PF3D7_0608900 Uncharacterized protein in Plasmodium falciparum

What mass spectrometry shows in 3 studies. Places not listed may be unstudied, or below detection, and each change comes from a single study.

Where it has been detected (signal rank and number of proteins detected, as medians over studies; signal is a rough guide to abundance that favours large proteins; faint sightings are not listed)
  gametocytes — #2600 of 4700 (1 study)
  cultured cells — #2500 of 3800 (2 studies, 2400 to 2700)

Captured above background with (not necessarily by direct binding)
  PfSAMS-GFP-BirA pull-down vs wild-type NF54 control pull-down [streptavidin pull-downs from schizont-stage Plasmodium falciparum NF54 parasites cultured in human erythrocytes]: quantified only in PfSAMS BioID (n=3)